**Caenorhabditis elegans 2O16 (2O16)**

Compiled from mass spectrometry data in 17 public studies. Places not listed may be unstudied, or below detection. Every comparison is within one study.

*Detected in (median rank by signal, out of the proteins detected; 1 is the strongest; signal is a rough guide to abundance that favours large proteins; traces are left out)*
- larva  no. 1400 of 3300 (1 study)
- whole body  no. 2000 of 5100 (4 studies, 1600 to 2500)
- gonad  no. 1400 of 2500 (1 study)
- whole organism  no. 2000 of 4500 (5 studies, 1400 to 2600)
- whole animal  no. 2100 of 5000 (3 studies, 1600 to 3300)
- young adult  no. 1700 of 3000 (2 studies, 680 to 2600)

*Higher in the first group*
- L3 larvae (exiting dauer) vs dauer larvae, in whole daf-2(e1370) mutant Caenorhabditis elegans larvae: 3.4-fold (n=3)

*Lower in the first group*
- added Hsp17 vs no added chaperone, in soluble fraction of lysate from non-synchronized hsp-17 deletion Caenorhabditis elegans heated at 37 °C: 1.8-fold (n=4)
- day 5 vs day 1 of adulthood, wild type, in whole adult C. elegans worms: 1.7-fold (n=4)

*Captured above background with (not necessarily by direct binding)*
- UV-crosslinked vs non-crosslinked oligo(dT) capture, wild type, in oligo(dT) pull-downs from young adult wild-type Caenorhabditis elegans worms: 19-fold (n=2)
- UV-crosslinked vs non-crosslinked oligo(dT) capture, vhl-1(ok161) mutant, in oligo(dT) pull-downs from young adult vhl-1(ok161) mutant Caenorhabditis elegans worms: 15-fold (n=2)

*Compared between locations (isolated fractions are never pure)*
- gonad vs intestine, single-worm tissue, in Caenorhabditis elegans: 5.1-fold higher (n=6)
- gonad vs intestine, in Caenorhabditis elegans: 2.4-fold higher (n=3)